Bos taurus Deaminated glutathione amidase (NIT1)

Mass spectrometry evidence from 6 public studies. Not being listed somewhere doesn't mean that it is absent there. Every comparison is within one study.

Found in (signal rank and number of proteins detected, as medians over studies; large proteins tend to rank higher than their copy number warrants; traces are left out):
- kidney | no. 1500 of 5200 (1 study)
- submandibular gland | no. 1300 of 3100 (1 study)
- endometrial epithelial cells | no. 1100 of 1700 (1 study)
- sperm | no. 1200 of 2100 (2 studies, 1000 to 1400)
- arcuate nucleus | no. 2600 of 4300 (1 study)